## Caenorhabditis elegans C06E1.9 – Uncharacterized protein C06E1.9

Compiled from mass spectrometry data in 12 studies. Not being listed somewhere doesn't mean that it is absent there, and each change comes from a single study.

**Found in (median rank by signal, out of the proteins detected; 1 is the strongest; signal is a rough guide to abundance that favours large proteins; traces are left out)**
- L4 larva  rank 2000 of 6000 (1 study)
- whole body  rank 2700 of 5300 (3 studies, 2300 to 3200)
- young adult  rank 3000 of 5200 (2 studies, 2800 to 3100)
- whole organism  rank 2800 of 4500 (3 studies, 2200 to 3000)
- whole animal  rank 3300 of 5500 (2 studies, 3200 to 3400)

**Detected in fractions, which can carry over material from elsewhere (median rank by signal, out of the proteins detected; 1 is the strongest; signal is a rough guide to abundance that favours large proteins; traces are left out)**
- L4 larva, mitochondria  rank 1000 of 5900 (1 study)

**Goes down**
- added Sip1 vs no added chaperone, in soluble fraction of lysate from non-synchronized hsp-17 deletion Caenorhabditis elegans heated at 37 °C: 1.6-fold (n=4)

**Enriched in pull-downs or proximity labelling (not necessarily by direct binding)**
- DAF-16::TurboID pull-down vs control line pull-down, wild-type background, in streptavidin pull-downs of biotinylated proteins from whole Caenorhabditis elegans animals: 68-fold (n=3)
- DAF-16::TurboID pull-down in daf-2(e1370) vs control line pull-down, in streptavidin pull-downs of biotinylated proteins from whole Caenorhabditis elegans animals: 45-fold (n=3)